== Mus musculus Nudt9 (ADP-ribose pyrophosphatase, mitochondrial) [Q8BVU5] ==

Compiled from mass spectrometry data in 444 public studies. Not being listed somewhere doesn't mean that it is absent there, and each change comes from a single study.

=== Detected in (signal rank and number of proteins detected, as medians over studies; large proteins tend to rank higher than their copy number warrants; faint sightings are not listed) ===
- reticulocytes	rank 360 of 2000 (1 study)
- orthotopic ovarian tumor	rank 490 of 930 (1 study)
- activated splenocytes	rank 1300 of 5000 (1 study)
- late 1-cell embryo	rank 1400 of 5200 (2 studies)
- lung adenocarcinoma cells	rank 1500 of 5500 (1 study)
- late 2-cell embryo	rank 1500 of 5200 (2 studies, 1400 to 1500)
- NCU10K cells	rank 1200 of 3600 (1 study)
- sperm	rank 1400 of 4200 (3 studies, 1300 to 2500)
- lung tumor	rank 1600 of 5500 (1 study)
- Th17 cells	rank 1600 of 6000 (1 study)
- C2C12 myotubes	rank 1300 of 3800 (3 studies, 780 to 1800)
- C2C12 myoblasts	rank 910 of 1700 (1 study)
- astrocytes	rank 1800 of 6800 (2 studies, 1800 to 1900)
- MII oocytes	rank 1600 of 5200 (3 studies, 1600 to 1700)
- E0771 cells	rank 1700 of 6000 (1 study)
- pluripotent stem cells	rank 2000 of 7000 (1 study)
- testis	rank 1700 of 5200 (9 studies, middle half 1700 to 2300)
- hypothalamus	rank 1900 of 6200 (6 studies, 1400 to 3100)
- morula	rank 1600 of 4300 (2 studies, 1500 to 1800)
- bone marrow-derived dendritic cells (Mus musculus with Murine coronavirus)	rank 1300 of 2600 (1 study)
- liver sinusoidal endothelial cells	rank 2000 of 6500 (1 study)
- NIH-3T3 cells	rank 1800 of 4900 (7 studies, 1200 to 2800)
- spinal cord	rank 1900 of 5300 (2 studies, 1400 to 2300)
- hepatocytes	rank 2100 of 6600 (3 studies, 1700 to 4200)
- small cell lung cancer cells	rank 2000 of 5700 (1 study)
- bone marrow-derived dendritic cells	rank 1400 of 2900 (2 studies, 970 to 1800)
- renal proximal tubule cells	rank 1200 of 2000 (1 study)
- podocytes	rank 2300 of 7400 (1 study)
- B16 cells	rank 2000 of 5600 (1 study)
- thalamus	rank 2500 of 8800 (1 study)
- GT1-7 cells	rank 1600 of 3700 (1 study)
- gonadal adipose tissue	rank 2200 of 6400 (1 study)
- heart left ventricle	rank 1800 of 4600 (2 studies, 1700 to 2000)
- B16-F10 cells	rank 2300 of 7400 (1 study)
- cardiac endothelial cells	rank 1300 of 2100 (1 study)
- forebrain	rank 2400 of 7600 (1 study)
- sciatic nerve	rank 2200 of 6400 (5 studies, 1900 to 4000)
- KPK cells	rank 1700 of 3700 (1 study)
- CD8+ T cells	rank 2300 of 6700 (11 studies, middle half 1900 to 3200)
- cultured microglia	rank 2400 of 7000 (1 study)
- dentate gyrus	rank 1900 of 4700 (1 study)
- visceral adipose tissue	rank 2200 of 6300 (2 studies, 1600 to 2900)
- intestine	rank 2500 of 7800 (2 studies, 2000 to 3000)
- quadriceps muscle	rank 1800 of 4200 (2 studies, 770 to 2900)
- midbrain	rank 2000 of 5100 (1 study)
- lung fibroblasts	rank 2400 of 7100 (1 study)
- round spermatids	rank 2200 of 6100 (2 studies, 2200 to 2300)
- immortalized macrophages	rank 2000 of 4900 (1 study)
- immortalized bone marrow-derived macrophages	rank 1900 of 4300 (4 studies, 1800 to 2800)
- embryonic fibroblasts	rank 2300 of 6400 (18 studies, middle half 2000 to 2500)
- BV-2 cells	rank 2300 of 6200 (3 studies, 1400 to 2300)
- T cells	rank 2500 of 7400 (1 study)
- olfactory bulb	rank 2100 of 5200 (2 studies, 1400 to 2900)
- cortex	rank 2200 of 5400 (2 studies, 1700 to 2700)
- full-grown oocytes	rank 1700 of 3200 (2 studies, 1500 to 1900)
- neural stem cells	rank 1900 of 4000 (3 studies, 870 to 4800)
- KP-1 cells	rank 1800 of 3600 (1 study)
- intestinal crypts	rank 2000 of 4100 (1 study)
- subcutaneous adipose tissue	rank 2400 of 6200 (2 studies, 2300 to 2600)
- heart	rank 2100 of 4500 (18 studies, middle half 1600 to 2600)
- colon (Mus musculus with Citrobacter rodentium)	rank 2200 of 4700 (1 study)
- pancreatic cancer cells	rank 2600 of 7100 (1 study)
- epididymal white adipose tissue	rank 2300 of 5500 (4 studies, 2100 to 2500)
- blood myeloid cells	rank 2500 of 6000 (1 study)
- subcutaneous white adipose tissue	rank 2700 of 7100 (2 studies, 2200 to 3100)
- rectus femoris muscle	rank 1600 of 2700 (1 study)
- spleen	rank 2800 of 7500 (9 studies, middle half 2100 to 3100)
- oocytes and preimplantation embryos	rank 1600 of 2600 (1 study)
- muscle	rank 1900 of 3500 (1 study)
- spinal cord neural stem cells	rank 2300 of 5400 (1 study)
- somites	rank 2800 of 7500 (1 study)
- splenic red pulp macrophages	rank 2600 of 6400 (1 study)
- Hoxb8-derived macrophages	rank 2300 of 5100 (2 studies)
- skeletal muscle	rank 2000 of 3700 (9 studies, middle half 1500 to 2500)
- cortical cultures	rank 2100 of 4200 (1 study)
- fibroblasts	rank 2900 of 7900 (1 study)
- lymph node T cells	rank 2700 of 7000 (1 study)
- bone marrow inflammatory monocytes	rank 2700 of 6700 (1 study)
- ML-1 cells	rank 2800 of 7000 (1 study)
- Ba/F3 cells	rank 2400 of 5300 (2 studies, 2100 to 2700)
- hippocampal neurons	rank 2800 of 7300 (2 studies, 2400 to 3200)
- cortical astrocytes	rank 2700 of 6500 (1 study)
- colon epithelial cells	rank 2800 of 6800 (3 studies, 2300 to 3500)
- peripheral nerve	rank 1800 of 2900 (1 study)
- blastocyst	rank 2200 of 4400 (3 studies, 1900 to 2600)
- cardiomyocytes	rank 2600 of 5800 (2 studies, 2200 to 2900)
- CD4+ T cells	rank 2800 of 7100 (5 studies, 2400 to 4100)
- calvarial osteoblasts	rank 2400 of 4800 (1 study)
- MPC3 cells	rank 1700 of 2500 (1 study)
- glomerulus	rank 2900 of 7400 (2 studies, 2000 to 3900)
- natural killer cells	rank 2300 of 4600 (2 studies, 2100 to 2500)
- glomeruli	rank 3400 of 9700 (1 study)
- cultured hippocampal neurons	rank 2300 of 4400 (1 study)
- neuroblastoma tumor	rank 3100 of 8200 (2 studies, 2500 to 3800)
- cortical cultures (Mus musculus with Human alphaherpesvirus 1)	rank 2200 of 4100 (1 study)
- kidney medullary cells	rank 2200 of 4200 (1 study)
- 3T3-L1 adipocytes	rank 1900 of 3000 (1 study)
- posterior presomitic mesoderm	rank 3000 of 7400 (1 study)
- Th2 cells	rank 2900 of 7200 (2 studies, 2200 to 3700)
- spermatocytes	rank 2900 of 7000 (1 study)
- RAW264.7 cells	rank 2500 of 5100 (4 studies, 990 to 2800)
- frontal cortex	rank 2600 of 5400 (2 studies, 2200 to 3000)
- spinal cord stem cell cultures	rank 2500 of 4900 (1 study)
- embryonic stem cells	rank 2500 of 5000 (23 studies, middle half 2200 to 3100)
- MutuDC cells	rank 2800 of 6400 (1 study)
- oocytes	rank 2400 of 4700 (2 studies, 1900 to 3000)
- mIMCD3 cells	rank 2600 of 5400 (1 study)
- large intestine	rank 3100 of 7300 (1 study)
- spermatogonia	rank 2800 of 5900 (2 studies, 1900 to 3700)
- nucleus accumbens	rank 2700 of 5400 (1 study)
- brain	rank 2800 of 5800 (30 studies, middle half 2100 to 3200)
- C2C12 cells	rank 2800 of 6100 (2 studies, 2500 to 3100)
- hepatoma cells	rank 3400 of 8600 (1 study)
- iKras PDAC cells	rank 2600 of 5100 (1 study)
- embryo	rank 2700 of 5400 (2 studies, 1700 to 3600)
- retina	rank 2700 of 5400 (6 studies, 1300 to 4300)
- cerebral cortex	rank 2900 of 6300 (11 studies, middle half 2800 to 3400)
- LLC cells	rank 2700 of 5500 (1 study)
- lens	rank 2100 of 3200 (1 study)
- soleus muscle	rank 2600 of 4800 (5 studies, 1600 to 2800)
- alveolar type 2 cells	rank 2300 of 3700 (1 study)
- CLU177 cells	rank 2400 of 4100 (1 study)
- primary hepatocytes	rank 2600 of 4900 (2 studies, 2200 to 3100)
- B cells	rank 3200 of 7200 (2 studies, 1900 to 4500)
- bone marrow-derived macrophages	rank 3000 of 6300 (6 studies, 2100 to 3200)
- primary neurons	rank 3600 of 9200 (1 study)
- brain endothelial cells	rank 3000 of 6400 (2 studies, 1500 to 4500)
- liver	rank 2900 of 5700 (44 studies, middle half 2100 to 3500)
- anterior presomitic mesoderm	rank 3300 of 7500 (1 study)
- thoracic aorta	rank 3400 of 7900 (1 study)
- IMG microglial cells	rank 3400 of 7700 (2 studies, 3300 to 3400)
- primary myoblasts	rank 3000 of 6000 (1 study)
- stomach	rank 3300 of 7700 (3 studies, 2400 to 3700)
- gastrocnemius muscle	rank 2600 of 4700 (2 studies, 2600 to 2700)
- BMA3.1A7 cells	rank 2900 of 5500 (1 study)
- adipose tissue	rank 3200 of 6500 (1 study)
- ovary	rank 3300 of 6900 (2 studies, 3100 to 3400)
- cerebellum	rank 3100 of 6300 (6 studies, 1600 to 3400)
- colon	rank 3600 of 8200 (4 studies, 2600 to 4100)
- cortical neurons (Mus musculus with West Nile virus)	rank 2800 of 4800 (1 study)
- LM3 cells	rank 3000 of 5800 (1 study)
- striatum	rank 3100 of 6100 (6 studies, 2100 to 3900)
- hippocampus	rank 2800 of 4900 (25 studies, middle half 2400 to 3000)
- prefrontal cortex	rank 3200 of 6200 (3 studies, 2400 to 3300)
- bone marrow	rank 3200 of 6200 (3 studies, 1700 to 3700)
- brown adipose tissue	rank 3100 of 6000 (4 studies, 2500 to 4000)
- cortico-hippocampal neurons	rank 2500 of 4000 (1 study)
- peritoneal mast cells	rank 2800 of 4700 (1 study)
- gonadal white adipocytes	rank 3600 of 7600 (1 study)
- head	rank 3100 of 5800 (1 study)
- cytotoxic T cells	rank 3300 of 6600 (5 studies, 2400 to 4300)
- cortical neurons	rank 3200 of 6000 (5 studies, 2900 to 3400)
- left ventricle	rank 2900 of 4900 (4 studies, 2200 to 3200)
- left atrium	rank 3000 of 5300 (2 studies)
- gastruloids	rank 3000 of 5000 (1 study)
- right atrium	rank 3100 of 5500 (2 studies, 3000 to 3200)
- mast cells	rank 3400 of 6600 (1 study)
- femur	rank 3300 of 6200 (1 study)
- kidney	rank 3400 of 6600 (12 studies, middle half 2500 to 4000)
- embryo head	rank 3600 of 7400 (1 study)
- right ventricle	rank 3000 of 4900 (3 studies, 2300 to 3000)
- spinal cord macrophages	rank 3900 of 8400 (1 study)
- bEnd.3 cells	rank 3100 of 5300 (2 studies)
- blood basophils	rank 2600 of 3700 (1 study)
- Hepa 1-6 cells	rank 3800 of 7800 (1 study)
- corpus callosum	rank 3100 of 5100 (2 studies, 3000 to 3100)
- pancreatic epithelial cells	rank 3100 of 5400 (1 study)
- kidney tubules	rank 3500 of 6600 (1 study)
- diaphragm	rank 3400 of 6100 (1 study)
- forearm bone	rank 3500 of 6400 (1 study)
- peritoneal macrophages	rank 3600 of 6800 (1 study)
- kidney glomerulus	rank 4100 of 8800 (1 study)
- small intestine	rank 3400 of 6000 (2 studies, 2400 to 4400)
- MEF cells	rank 3200 of 5100 (1 study)
- microglia	rank 3600 of 6700 (6 studies, 2700 to 4100)
- preCFU-E bone marrow progenitors	rank 2900 of 4400 (1 study)
- pelvis	rank 3500 of 6100 (1 study)
- thymus	rank 3900 of 7900 (2 studies, 3700 to 4200)
- lung	rank 3500 of 6300 (12 studies, middle half 2500 to 3700)
- forebrain excitatory neurons	rank 3000 of 4700 (1 study)
- N9 microglia	rank 3600 of 6300 (1 study)
- tenocytes	rank 3500 of 6200 (1 study)
- preosteoclasts	rank 3400 of 5600 (1 study)
- dorsal root ganglion	rank 4000 of 7900 (3 studies, 2700 to 4100)
- pericytes	rank 3200 of 5000 (1 study)
- muscle stem cells	rank 3500 of 5900 (2 studies, 3100 to 3900)
- hematopoietic progenitor cells	rank 3800 of 6600 (1 study)
- NSC-34 cells	rank 3700 of 6300 (1 study)
- Neuro-2a cells	rank 4000 of 7200 (2 studies, 3400 to 4600)
- paw skin	rank 3900 of 6900 (2 studies, 3700 to 4100)
- neural retina	rank 3700 of 6200 (2 studies, 3100 to 4400)
- mini-oocytes	rank 3700 of 6000 (1 study)
- CGR8 cells	rank 3800 of 6000 (1 study)
- embryonic cerebral cortex	rank 3800 of 6200 (2 studies, 3300 to 4300)
- colon epithelium (Mus musculus with Citrobacter rodentium)	rank 3900 of 6300 (1 study)
- cancer-associated fibroblasts	rank 3700 of 5500 (1 study)
- pancreatic islets	rank 4700 of 8500 (2 studies, 4500 to 4800)
- activated B cells	rank 4500 of 7800 (2 studies, 4400 to 4500)
- blood progenitor cells	rank 4600 of 8300 (1 study)
- J774A.1 cells	rank 4000 of 5900 (1 study)
- MIN6 cells	rank 4800 of 8300 (1 study)
- cardiac outflow tract	rank 4200 of 6200 (1 study)
- intestinal epithelial cells	rank 4800 of 7300 (1 study)
- pancreas	rank 5100 of 7900 (1 study)

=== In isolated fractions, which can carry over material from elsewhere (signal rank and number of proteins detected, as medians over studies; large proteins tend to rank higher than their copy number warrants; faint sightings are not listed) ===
- heart, mitochondria	rank 370 of 1300 (1 study)
- bone marrow, cytoplasm	rank 2000 of 8000 (1 study)

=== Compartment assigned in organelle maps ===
- cytoplasm (UniProt gives mitochondrion)	liver

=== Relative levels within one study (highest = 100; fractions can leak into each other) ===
- right ventricle 100, left ventricle 99, right atrium 52, left atrium 49
- skeletal muscle 100, heart 81, subcutaneous white adipose tissue 59, brain 58, down to lung 28
- sciatic nerve 100, dorsal spinal cord 45, dorsal root ganglion 37, paw skin 32
- fractions of neural stem cells: cytosol 100, whole 43, nucleus 11
- fractions of 4T1 cells: motile vesicles 100, blebbisomes 41, large extracellular vesicles 16, 2800 g pellet 15, down to small extracellular vesicles 10

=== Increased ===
- primary B cells from mouse lymph nodes | activated vs naive | 1.9-fold (n=3)
- B cells purified from lymph nodes of adult C57BL/6 mice | anti-CD40 (40 h) vs naive | 1.9-fold (n=3)
- B cells purified from lymph nodes of adult C57BL/6 mice | anti-IgM (40 h) vs naive | 2.8-fold (n=3)
- B cells purified from lymph nodes of adult C57BL/6 mice | anti-IgM + anti-CD40 (40 h) vs naive | 2.5-fold (n=3)
- B cells purified from lymph nodes of adult C57BL/6 mice | anti-IgM + anti-CD40 + IL-4 (40 h) vs naive | 2.1-fold (n=3)
- B cells purified from lymph nodes of adult C57BL/6 mice | anti-IgM + IL-4 (40 h) vs naive | 1.9-fold (n=3)
- CD8+ T cells from wild-type mice | CD3/CD28 stimulation for 48 h vs not stimulated, Foxk1 knockout | 2.8-fold (n=4)
- mouse embryonic stem cells (E14TG2a) differentiated towards epiblast-like cells | 48 h of epiblast-like cell induction vs untreated | 1.9-fold (n=4)
- mouse E14Tg2a embryonic stem cells | serum/LIF steady state vs 2iL ground state | 3.1-fold (n=3)
- mouse E14Tg2a embryonic stem cells | epiblast-like stem cells (72 h) vs 2iL ground state | 2.9-fold (n=3)
- mouse E14Tg2a embryonic stem cells | 2iL to serum/LIF for 1 day vs 2iL | 3.9-fold (n=3)
- mouse E14Tg2a embryonic stem cells | 2iL to serum/LIF for 3 days vs 2iL | 2.6-fold (n=3)
- mouse E14Tg2a embryonic stem cells | 2iL to serum/LIF for 7 days vs 2iL | 1.5-fold (n=3)
- mouse embryonic stem cell-derived gastruloids | 48 h vs 0 h | 1.9-fold (n=3)
- ultrapure mitochondria isolated from hearts of 17-week-old mice | Ssbp1 knockout vs control | 1.4-fold (n=5)
- hippocampus of adult mice | type 2 diabetes (DMSO vehicle) vs healthy control | 1.8-fold (n=4)
- liver of mice | liver-specific Lonp1 knockout vs wild type | 1.9-fold (n=3)
- mouse macrophages in culture | Neisseria OMVs (50 µg/mL, 24 h) vs PBS | 4.6-fold (n=3)
- mouse embryonic fibroblast (MEF) cells | osmotic stress (sucrose 450 mosm/L, 24 h) vs control medium, both mock transfected | 1.8-fold (n=5)
- mouse embryonic fibroblast (MEF) cells | osmotic stress (sucrose 450 mosm/L, 24 h) vs control medium, both Bpgm knockdown | 1.8-fold (n=5)
- MutuDC dendritic cell line from mouse | CpG vs mock | 2-fold (n=3)
- neural stem cells differentiated in culture from mouse E14 embryonic stem cells | Mettl9 knockout vs wild type | 1.7-fold (n=3)
- oocytes isolated from mouse ovaries | postnatal day 15 vs day 10 | 1.5-fold (n=6)

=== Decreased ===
- whole aorta of Srf-floxed mice treated with tamoxifen | smooth muscle Srf knockout vs Cre-negative control | 1.6-fold (n=6)
- mouse embryonic fibroblasts and early iPSC colonies during reprogramming with Yamanaka factors | CYLD-deficient vs wild-type, day 3 of reprogramming | 1.7-fold (n=3)
- mouse embryonic fibroblasts and early iPSC colonies during reprogramming with Yamanaka factors | CYLD-deficient vs wild-type, day 4 of reprogramming | 1.8-fold (n=3)
- allograft tumors of mouse melanoma cells grown in C57BL/6 mice | Ndufs4 knockout vs non-targeting control | 1.5-fold (n=4)
- oocyte-like cells (mini-oocytes) induced in culture from mouse embryonic stem cells vs fully grown oocytes collected from ovaries of mice | 4F mini-oocytes (day 21) vs in vivo fully grown oocytes | 4-fold (n=3)
- oocyte-like cells (mini-oocytes) induced in culture from mouse embryonic stem cells vs fully grown oocytes collected from ovaries of mice | 8F mini-oocytes (day 21) vs in vivo fully grown oocytes | 2.7-fold (n=3)
- primary hepatocytes isolated from liver of adult male C57BL/6NTac mice and 2D-cultured vs liver of adult male C57BL/6NTac mice | 24 h 2D culture of primary hepatocytes vs whole liver | 1.6-fold (n=8)
- serum-free conditioned medium of mouse RAW264.7 macrophage cells | DMXAA (4 h) vs DMSO | 1.8-fold (n=3)
- spleen of C57BL/6J mice | 4 weeks vs 1 week of age | 1.7-fold (n=10)

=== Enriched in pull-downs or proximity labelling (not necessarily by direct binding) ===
- streptavidin pull-downs of biotinylated proteins from cortex of adult mice with astrocyte-specific AAV expression | astrocyte TurboID pull-down vs tdTomato control pull-down, both PBS-injected | 6.9-fold (n=3)
- streptavidin pull-downs of biotinylated proteins from cortex of adult mice with astrocyte-specific AAV expression | astrocyte TurboID pull-down vs tdTomato control pull-down, both LPS-injected | 9.6-fold (n=3)

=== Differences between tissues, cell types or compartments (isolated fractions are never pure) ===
- extracellular vesicles from mouse 4T1 breast cancer cells | MoVes vs small EVs | 11-fold higher (n=3)
- extracellular vesicles from mouse 4T1 breast cancer cells | MoVes vs large EVs | 5.4-fold higher (n=3)
- Mus musculus | isolated brain endothelial cells vs full brain tissue | 1.6-fold lower (n=4)
- Mus musculus | kidney vs brain | 1.4-fold lower (n=2)
- Mus musculus nuclear extract | kidney vs liver, ZT4 | 2.2-fold higher (n=3)
- heart tissue of mice | left atrium vs left ventricle | 2-fold lower (n=3)
- Mus musculus nuclear extract | lung vs liver, ZT7 | 3.2-fold higher (n=3)
- mouse neural stem cells | nucleus vs cytosol | 9-fold lower (n=4)
- Mus musculus | pDC vs cDC1 | 1.8-fold lower (n=4)
- Mus musculus | outer nuclear layer vs photoreceptor segments, in control mice | 3.2-fold lower (n=6)
- heart tissue of mice | right atrium vs right ventricle | 1.9-fold lower (n=3)